## Beta-fructofuranosidase (LOC100799487) in Glycine max

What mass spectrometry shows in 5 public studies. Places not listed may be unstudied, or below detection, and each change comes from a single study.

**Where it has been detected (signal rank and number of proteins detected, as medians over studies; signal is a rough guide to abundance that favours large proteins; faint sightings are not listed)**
• root  #180 of 5500 (1 study)
• leaf  #410 of 1900 (3 studies, 190 to 630)
• radicle  #610 of 3100 (1 study)
• leaf (Glycine max with Tetranychus urticae)  #470 of 840 (1 study)

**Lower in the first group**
• radicles of germinating soybean seeds | 50 mM CaCl2 vs water | 3.5x (n=3)
• roots including hypocotyl of 4-day-old soybean seedlings, cultivar Enrei | flooding (2 days) vs non-flooded, in wild type | 1.7x (n=3)